**60S acidic ribosomal protein P0 (ZEAMMB73_Zm00001d035201), Zea mays [A0A1D6LEZ7]**

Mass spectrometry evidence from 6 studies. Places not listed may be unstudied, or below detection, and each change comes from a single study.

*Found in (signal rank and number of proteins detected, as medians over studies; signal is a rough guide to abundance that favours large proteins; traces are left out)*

embryo  rank 230 of 1700 (1 study)
root (Zea mays with Herbaspirillum seropedicae)  rank 250 of 1000 (1 study)
callus  rank 350 of 1400 (1 study)
leaf  rank 380 of 1600 (2 studies, 45 to 710)
root  rank 390 of 1600 (2 studies, 48 to 720)

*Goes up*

SLB-resistant line L66 vs susceptible line L51, 4 days after B. maydis inoculation, in leaves of popcorn (Zea mays) inbred plants at V4 stage inoculated with Bipolaris maydis: quantified only in resistant 4 days (n=3)
water stress vs well-watered, in leaves of drought-sensitive popcorn inbred line L61 (Zea mays var. everta): 1.5× (n=3)